**Protein content of colon from untreated CDX2P-CreERT2;Apc fl/fl;Dhps fl/fl mice [1-280 of 3932]**

Whole colon was taken from C57BL/6 mice that carry a tamoxifen-inducible, intestine-specific Cre together with floxed Apc and Dhps alleles. No tamoxifen was given, so both genes remain intact. Dhps encodes deoxyhypusine synthase, which uses the polyamine spermidine to begin forming hypusine on the translation factor eIF5A.

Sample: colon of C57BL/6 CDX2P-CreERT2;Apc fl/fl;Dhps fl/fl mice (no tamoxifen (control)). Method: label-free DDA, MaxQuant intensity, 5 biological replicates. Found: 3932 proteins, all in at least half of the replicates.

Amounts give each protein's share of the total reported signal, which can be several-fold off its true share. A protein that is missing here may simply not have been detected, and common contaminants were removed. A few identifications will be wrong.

rank	symbol	protein name	abundance (%)	detected in
1	Actg1	Actin, cytoplasmic 2	4.5	5/5
2	Krt8	Keratin, type II cytoskeletal 8	2.6	5/5
3	H4c1	Histone H4	2.2	5/5
4	Myh11	Myosin-11	2.2	5/5
5	Krt19	Keratin, type I cytoskeletal 19	2.2	5/5
6	Tagln	Transgelin	2	5/5
7	Acta2	Actin, aortic smooth muscle	1.7	5/5
8	Ca1	Carbonic anhydrase 1	1.7	5/5
9	H2bc7/H2bc4/H2bc9/…	Histone H2B type 1-F/J/L	1.6	5/5
10	Hbb-b1	Hemoglobin subunit beta-1	1.4	5/5
11	Gapdh	Glyceraldehyde-3-phosphate dehydrogenase	1.3	5/5
12	Hba	Hemoglobin subunit alpha	1.3	5/5
13	Hist2h2aa1/H2ac20	Histone H2A type 2-A	1.1	5/5
14	Eef1a1	Elongation factor 1-alpha 1	0.87	5/5
15	Flna	Filamin-A	0.82	5/5
16	Tpm2	Tropomyosin beta chain	0.77	5/5
17	Des	Desmin	0.76	5/5
18	Lgals4	Galectin-4	0.73	5/5
19	Atp5f1a	ATP synthase F(1) complex subunit alpha, mitochondrial	0.71	5/5
20	H3c2	Histone H3.2	0.7	5/5
21	Slc25a5	ADP/ATP translocase 2	0.67	5/5
22	Atp5f1b	ATP synthase F(1) complex catalytic subunit beta, mitochondrial	0.66	5/5
23	Hspa8	Heat shock cognate 71 kDa protein	0.64	5/5
24	Prdx6	Peroxiredoxin-6	0.62	5/5
25	Eno1	Alpha-enolase	0.59	5/5
26	Myl9	Myosin regulatory light polypeptide 9	0.59	5/5
27	Tuba1c	Tubulin alpha-1C chain	0.56	5/5
28	Ppia	Peptidyl-prolyl cis-trans isomerase A	0.56	5/5
29	Pkm	Pyruvate kinase PKM	0.55	5/5
30	Cnn1	Calponin-1	0.53	5/5
31	Ckb	Creatine kinase B-type	0.5	5/5
32	Vim	Vimentin	0.49	5/5
33	Selenbp1/Selenbp2	Methanethiol oxidase	0.49	5/5
34	Myh9	Myosin-9	0.48	5/5
35	Tubb4b	Tubulin beta-4B chain	0.48	5/5
36	H1-4	Histone H1.4	0.47	5/5
37	Anxa2	Annexin A2	0.45	5/5
38	Pdia3	Protein disulfide-isomerase A3	0.44	5/5
39	Ywhaz	14-3-3 protein zeta/delta	0.44	5/5
40	Ldha	L-lactate dehydrogenase A chain	0.44	5/5
41	Aldoa	Fructose-bisphosphate aldolase A	0.43	5/5
42	Hsp90b1	Endoplasmin	0.42	5/5
43	Ca2	Carbonic anhydrase 2	0.41	5/5
44	Hsp90ab1	Heat shock protein HSP 90-beta	0.39	5/5
45	Eef2	Elongation factor 2	0.37	5/5
46	Tkt	Transketolase	0.36	5/5
47	Csrp1	Cysteine and glycine-rich protein 1	0.36	5/5
48	Prdx1	Peroxiredoxin-1	0.36	5/5
49	Actn4	Alpha-actinin-4	0.35	5/5
50	Hspa5	Endoplasmic reticulum chaperone BiP	0.34	5/5
51	Tpm1	Tropomyosin alpha-1 chain	0.34	5/5
52	Atp1a1	Sodium/potassium-transporting ATPase subunit alpha-1	0.33	5/5
53	Calr	Calreticulin	0.32	5/5
54	Tpi1	Triosephosphate isomerase	0.31	5/5
55	Cltc	Clathrin heavy chain 1	0.31	5/5
56	Pfn1	Profilin-1	0.31	5/5
57	Myl6	Myosin light polypeptide 6	0.31	5/5
58	Pgk1	Phosphoglycerate kinase 1	0.31	5/5
59	Lmna	Prelamin-A/C	0.31	5/5
60	P4hb	Protein disulfide-isomerase	0.3	5/5
61	Mdh2	Malate dehydrogenase, mitochondrial	0.3	5/5
62	Vcl	Vinculin	0.29	5/5
63	Adh1	Alcohol dehydrogenase 1	0.29	5/5
64	Krt20	Keratin, type I cytoskeletal 20	0.29	5/5
65	Tf	Serotransferrin	0.28	5/5
66	Gstp1/Gstp2	Glutathione S-transferase P 1	0.27	5/5
67	Lgals3	Galectin-3	0.26	5/5
68	Cfl1	Cofilin-1	0.26	5/5
69	Dstn	Destrin	0.26	5/5
70	Gstm1	Glutathione S-transferase Mu 1	0.26	5/5
71	Anxa6	Annexin A6	0.25	5/5
72	Aco2	Aconitate hydratase, mitochondrial	0.25	5/5
73	Ckmt1	Creatine kinase U-type, mitochondrial	0.24	5/5
74	Sptan1	Spectrin alpha chain, non-erythrocytic 1	0.23	5/5
75	Plec	Plectin	0.23	5/5
76	Txn	Thioredoxin	0.23	5/5
77	Myh14	Myosin-14	0.23	5/5
78	Mylk	Myosin light chain kinase, smooth muscle	0.22	5/5
79	Tln1	Talin-1	0.22	5/5
80	Hmgcs2	Hydroxymethylglutaryl-CoA synthase, mitochondrial	0.22	5/5
81	Gpi	Glucose-6-phosphate isomerase	0.22	5/5
82	Aldh2	Aldehyde dehydrogenase, mitochondrial	0.22	5/5
83	Hspd1	60 kDa heat shock protein, mitochondrial	0.21	5/5
84	Flnb	Filamin-B	0.21	5/5
85	Hnrnpa2b1	Heterogeneous nuclear ribonucleoproteins A2/B1	0.2	5/5
86	Serpina1a/Serpina1c	Alpha-1-antitrypsin 1-1	0.2	5/5
87	Vil1	Villin-1	0.19	5/5
88	Maoa	Amine oxidase [flavin-containing] A	0.18	5/5
89	Sptbn1	Spectrin beta chain, non-erythrocytic 1	0.18	5/5
90	Anxa5	Annexin A5	0.17	5/5
91	Rps27a	Ubiquitin-ribosomal protein eS31 fusion protein	0.17	5/5
92	Mdh1	Malate dehydrogenase, cytoplasmic	0.17	5/5
93	Wdr1	WD repeat-containing protein 1	0.16	5/5
94	Serpinb1a	Leukocyte elastase inhibitor A	0.16	5/5
95	Uqcrc2	Cytochrome b-c1 complex subunit 2, mitochondrial	0.16	5/5
96	Idh1	Isocitrate dehydrogenase [NADP] cytoplasmic	0.15	5/5
97	Cct3	T-complex protein 1 subunit gamma	0.15	5/5
98	Hmgb2	High mobility group protein B2	0.15	5/5
99	Mvp	Major vault protein	0.15	5/5
100	Sqor	Sulfide:quinone oxidoreductase, mitochondrial	0.15	5/5
101	Iqgap1	Ras GTPase-activating-like protein IQGAP1	0.15	5/5
102	Cs	Citrate synthase, mitochondrial	0.15	5/5
103	Aldh1b1	Aldehyde dehydrogenase X, mitochondrial	0.15	5/5
104	Agr2	Anterior gradient protein 2 homolog	0.15	5/5
105	Gdi2	Rab GDP dissociation inhibitor beta	0.14	5/5
106	Tagln2	Transgelin-2	0.14	5/5
107	Dync1h1	Cytoplasmic dynein 1 heavy chain 1	0.14	5/5
108	Krt18	Keratin, type I cytoskeletal 18	0.14	5/5
109	Eif4a1	Eukaryotic initiation factor 4A-I	0.14	5/5
110	Uba1	Ubiquitin-like modifier-activating enzyme 1	0.14	5/5
111	Anxa4	Annexin A4	0.14	5/5
112	Papss2	Bifunctional 3'-phosphoadenosine 5'-phosphosulfate synthase 2	0.14	5/5
113	Cdh17	Cadherin-17	0.14	5/5
114	Hnrnpa3	Heterogeneous nuclear ribonucleoprotein A3	0.14	5/5
115	Myh8	Myosin-8	0.13	5/5
116	Fasn	Fatty acid synthase	0.13	5/5
117	Vcp	Transitional endoplasmic reticulum ATPase	0.13	5/5
118	Hnrnpk	Heterogeneous nuclear ribonucleoprotein K	0.13	5/5
119	Vdac1	Non-selective voltage-gated ion channel VDAC1	0.13	5/5
120	Ckm	Creatine kinase M-type	0.13	5/5
121	Gfpt1	Glutamine--fructose-6-phosphate aminotransferase [isomerizing] 1	0.13	5/5
122	Got2	Aspartate aminotransferase, mitochondrial	0.13	5/5
123	Actn1	Alpha-actinin-1	0.13	5/5
124	Pdia4	Protein disulfide-isomerase A4	0.13	5/5
125	Ugdh	UDP-glucose 6-dehydrogenase	0.13	5/5
126	Pgd	6-phosphogluconate dehydrogenase, decarboxylating	0.13	5/5
127	Pgam1	Phosphoglycerate mutase 1	0.12	5/5
128	Slc25a3	Solute carrier family 25 member 3	0.12	5/5
129	Cycs	Cytochrome c, somatic	0.12	5/5
130	P01878	Ig alpha chain C region	0.12	5/5
131	Cbr1	Carbonyl reductase [NADPH] 1	0.12	5/5
132	Prep	Prolyl endopeptidase	0.12	5/5
133	Uqcrc1	Cytochrome b-c1 complex subunit 1, mitochondrial	0.12	5/5
134	Cap1	Adenylyl cyclase-associated protein 1	0.12	5/5
135	Igkc	Immunoglobulin kappa constant	0.12	5/5
136	Acly	ATP-citrate synthase	0.12	5/5
137	H1-3	Histone H1.3	0.11	5/5
138	Serpinb6	Serpin B6	0.11	5/5
139	Anxa1	Annexin A1	0.11	5/5
140	Hspa9	Stress-70 protein, mitochondrial	0.11	5/5
141	Lama1	Laminin subunit alpha-1	0.11	4/5
142	Arf1/Arf3	ADP-ribosylation factor 1	0.11	5/5
143	Nme1	Nucleoside diphosphate kinase A	0.11	5/5
144	Eif5a	Eukaryotic translation initiation factor 5A-1	0.1	5/5
145	Vdac2	Non-selective voltage-gated ion channel VDAC2	0.1	5/5
146	Arhgdia	Rho GDP-dissociation inhibitor 1	0.1	5/5
147	Hadha	Trifunctional enzyme subunit alpha, mitochondrial	0.1	5/5
148	Atp5po	ATP synthase peripheral stalk subunit OSCP, mitochondrial	0.1	5/5
149	Cse1l	Exportin-2	0.1	5/5
150	Ctnna1	Catenin alpha-1	0.1	5/5
151	Rps3	Small ribosomal subunit protein uS3	0.1	5/5
152	Gsn	Gelsolin	0.1	5/5
153	Taldo1	Transaldolase	0.1	5/5
154	Msn	Moesin	0.1	5/5
155	Rps4x	Small ribosomal subunit protein eS4	0.1	5/5
156	Ppib	Peptidyl-prolyl cis-trans isomerase B	0.1	5/5
157	Sod1	Superoxide dismutase [Cu-Zn]	0.099	5/5
158	Rpl4	Large ribosomal subunit protein uL4	0.099	5/5
159	Ywhae	14-3-3 protein epsilon	0.098	5/5
160	Rack1	Small ribosomal subunit protein RACK1	0.096	5/5
161	Prdx2	Peroxiredoxin-2	0.096	5/5
162	Rps3a	Small ribosomal subunit protein eS1	0.095	5/5
163	Ca3	Carbonic anhydrase 3	0.094	5/5
164	Hnrnpu	Heterogeneous nuclear ribonucleoprotein U	0.093	5/5
165	Sdha	Succinate dehydrogenase [ubiquinone] flavoprotein subunit, mitochondrial	0.092	5/5
166	Epcam	Epithelial cell adhesion molecule	0.092	5/5
167	Ehd2	EH domain-containing protein 2	0.091	5/5
168	Rpl3	Large ribosomal subunit protein uL3	0.091	5/5
169	Ahcy	Adenosylhomocysteinase	0.088	5/5
170	Rps2	Small ribosomal subunit protein uS5	0.088	5/5
171	Gmds	GDP-mannose 4,6 dehydratase	0.088	5/5
172	Gsto1	Glutathione S-transferase omega-1	0.087	5/5
173	Rpn1	Dolichyl-diphosphooligosaccharide--protein glycosyltransferase subunit 1	0.086	5/5
174	Glud1	Glutamate dehydrogenase 1, mitochondrial	0.085	5/5
175	Cavin1	Caveolae-associated protein 1	0.085	5/5
176	Pdlim3	PDZ and LIM domain protein 3	0.084	5/5
177	Idh2	Isocitrate dehydrogenase [NADP], mitochondrial	0.084	5/5
178	Pgm5	Phosphoglucomutase-like protein 5	0.083	5/5
179	Mtco2	Cytochrome c oxidase subunit 2	0.082	5/5
180	Rpsa	Small ribosomal subunit protein uS2	0.082	5/5
181	Hmgb1	High mobility group protein B1	0.082	5/5
182	Rrbp1	Ribosome-binding protein 1	0.082	5/5
183	Fhl1	Four and a half LIM domains protein 1	0.082	5/5
184	Nans	N-acetylneuraminate-9-phosphate synthase	0.081	5/5
185	Tpm3	Tropomyosin alpha-3 chain	0.081	5/5
186	Canx	Calnexin	0.08	5/5
187	Atp1b1	Sodium/potassium-transporting ATPase subunit beta-1	0.08	5/5
188	Lcp1	Plastin-2	0.08	5/5
189	Rplp0	Large ribosomal subunit protein uL10	0.08	5/5
190	Rab1a	Ras-related protein Rab-1A	0.079	5/5
191	Lta4h	Leukotriene A-4 hydrolase	0.079	5/5
192	Ppa1	Inorganic pyrophosphatase	0.079	5/5
193	Rps9	Small ribosomal subunit protein uS4	0.079	5/5
194	Rpl7	Large ribosomal subunit protein uL30	0.079	5/5
195	Dsp	Desmoplakin	0.077	5/5
196	Acadl	Long-chain specific acyl-CoA dehydrogenase, mitochondrial	0.077	5/5
197	Ptma	Prothymosin alpha	0.077	5/5
198	Pebp1	Phosphatidylethanolamine-binding protein 1	0.077	5/5
199	Cmpk1	UMP-CMP kinase	0.077	5/5
200	Pygb	Glycogen phosphorylase, brain form	0.077	5/5
201	Rpl13	Large ribosomal subunit protein eL13	0.076	5/5
202	Tufm	Elongation factor Tu, mitochondrial	0.076	5/5
203	Ogdh	2-oxoglutarate dehydrogenase complex component E1	0.075	5/5
204	Hsp90aa1	Heat shock protein HSP 90-alpha	0.075	5/5
205	Atp5pd	ATP synthase peripheral stalk subunit d, mitochondrial	0.075	5/5
206	Atp5f1c	ATP synthase F(1) complex subunit gamma, mitochondrial	0.074	5/5
207	Cyp2c55	Cytochrome P450 2C55	0.074	5/5
208	Etfa	Electron transfer flavoprotein subunit alpha, mitochondrial	0.073	5/5
209	Pls1	Plastin-1	0.072	5/5
210	Ncl	Nucleolin	0.072	5/5
211	Prdx5	Peroxiredoxin-5, mitochondrial	0.072	5/5
212	Lum	Lumican	0.071	5/5
213	H1-0	Histone H1.0	0.071	5/5
214	H1-5	Histone H1.5	0.071	5/5
215	Akr1c13	Aldo-keto reductase family 1 member C13	0.071	5/5
216	Txndc5	Thioredoxin domain-containing protein 5	0.07	5/5
217	Dpysl2	Dihydropyrimidinase-related protein 2	0.07	5/5
218	Calm3/Calm2/Calm1	Calmodulin-3	0.07	5/5
219	Ganab	Neutral alpha-glucosidase AB	0.07	5/5
220	Rps13	Small ribosomal subunit protein uS15	0.069	5/5
221	Akr1b1	Aldo-keto reductase family 1 member B1	0.069	5/5
222	Lmnb1	Lamin-B1	0.069	5/5
223	Ugt1a7	UDP-glucuronosyltransferase 1A7	0.069	5/5
224	Myo1a	Unconventional myosin-Ia	0.069	5/5
225	Cox4i1	Cytochrome c oxidase subunit 4 isoform 1, mitochondrial	0.069	5/5
226	Aldh1l1	Cytosolic 10-formyltetrahydrofolate dehydrogenase	0.068	5/5
227	Sfn	14-3-3 protein sigma	0.068	5/5
228	Hadh	Hydroxyacyl-coenzyme A dehydrogenase, mitochondrial	0.068	5/5
229	Ran	GTP-binding nuclear protein Ran	0.068	5/5
230	Actr3	Actin-related protein 3	0.068	5/5
231	Psme2	Proteasome activator complex subunit 2	0.068	5/5
232	Eef1g	Elongation factor 1-gamma	0.067	5/5
233	Crip1	Cysteine-rich protein 1	0.067	5/5
234	Acaa2	3-ketoacyl-CoA thiolase, mitochondrial	0.067	5/5
235	Psme1	Proteasome activator complex subunit 1	0.067	5/5
236	Rps18	Small ribosomal subunit protein uS13	0.066	5/5
237	Ccdc158	Coiled-coil domain-containing protein 158	0.066	5/5
238	Rpl6	Large ribosomal subunit protein eL6	0.066	5/5
239	Tubb5	Tubulin beta-5 chain	0.066	5/5
240	Ethe1	Persulfide dioxygenase ETHE1, mitochondrial	0.066	5/5
241	Hnrnpm	Heterogeneous nuclear ribonucleoprotein M	0.065	5/5
242	Ptbp1	Polypyrimidine tract-binding protein 1	0.065	5/5
243	Phb1	Prohibitin 1	0.065	5/5
244	Rps16	Small ribosomal subunit protein uS9	0.065	5/5
245	Hk1	Hexokinase-1	0.065	5/5
246	Atp5pb	ATP synthase peripheral stalk subunit b, mitochondrial	0.064	5/5
247	Ezr	Ezrin	0.064	5/5
248	Eppk1	Epiplakin	0.064	5/5
249	Hint1	Adenosine 5'-monophosphoramidase HINT1	0.063	5/5
250	Rps8	Small ribosomal subunit protein eS8	0.063	5/5
251	Cct2	T-complex protein 1 subunit beta	0.063	5/5
252	Mpst	3-mercaptopyruvate sulfurtransferase	0.063	5/5
253	H1-2	Histone H1.2	0.062	5/5
254	Copa	Coatomer subunit alpha	0.062	5/5
255	Acat1	Acetyl-CoA acetyltransferase, mitochondrial	0.062	5/5
256	Pdlim1	PDZ and LIM domain protein 1	0.062	5/5
257	Synm	Synemin	0.061	5/5
258	Phb2	Prohibitin-2	0.06	5/5
259	Postn	Periostin	0.06	5/5
260	Rpn2	Dolichyl-diphosphooligosaccharide--protein glycosyltransferase subunit 2	0.06	5/5
261	Suclg2	Succinate--CoA ligase [GDP-forming] subunit beta, mitochondrial	0.06	5/5
262	Pcbp1	Poly(rC)-binding protein 1	0.06	5/5
263	Ppp2r1a	Serine/threonine-protein phosphatase 2A 65 kDa regulatory subunit A alpha isoform	0.06	5/5
264	Acads	Short-chain specific acyl-CoA dehydrogenase, mitochondrial	0.059	5/5
265	Rps7	Small ribosomal subunit protein eS7	0.059	5/5
266	Cox6c	Cytochrome c oxidase subunit 6C	0.058	5/5
267	Cct8	T-complex protein 1 subunit theta	0.058	5/5
268	Rpl7a	Large ribosomal subunit protein eL8	0.058	5/5
269	Nme2	Nucleoside diphosphate kinase B	0.058	5/5
270	Idh3a	Isocitrate dehydrogenase [NAD] subunit alpha, mitochondrial	0.058	5/5
271	Lgals1	Galectin-1	0.058	5/5
272	Myl3	Myosin light chain 3	0.057	5/5
273	Coro1c	Coronin-1C	0.057	5/5
274	Pycard	Apoptosis-associated speck-like protein containing a CARD	0.057	5/5
275	Serpina3k	Serine protease inhibitor A3K	0.057	5/5
276	Hist1h2ap/Hist1h2ao/Hist1h2an/…	Histone H2A type 1-P	0.057	5/5
277	Prdx4	Peroxiredoxin-4	0.056	5/5
278	Ywhab	14-3-3 protein beta/alpha	0.056	5/5
279	Dld	Dihydrolipoyl dehydrogenase, mitochondrial	0.056	5/5
280	Arpc1b	Actin-related protein 2/3 complex subunit 1B	0.056	5/5

The top of the list combines colonic epithelium (keratins 8 and 19, galectin-4, carbonic anhydrases 1 and 2, methanethiol oxidase) with smooth muscle of the gut wall (Myh11, Tagln, Acta2, Des, Cnn1). Hemoglobin subunits and albumin rank high, which reflects blood retained in the tissue.